Chlorocebus sabaeus U2 small nuclear RNA auxiliary factor 1 (U2AF1)

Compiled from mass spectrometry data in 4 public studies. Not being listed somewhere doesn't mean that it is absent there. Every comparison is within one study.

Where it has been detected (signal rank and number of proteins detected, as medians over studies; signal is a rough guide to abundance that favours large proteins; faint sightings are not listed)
* COS-7 cells; no. 810 of 7900 (1 study)
* Vero E6 cells (Chlorocebus sabaeus with Severe acute respiratory syndrome coronavirus 2); no. 1200 of 4400 (3 studies, 750 to 1700)
* Vero E6 cells; no. 1800 of 6100 (1 study)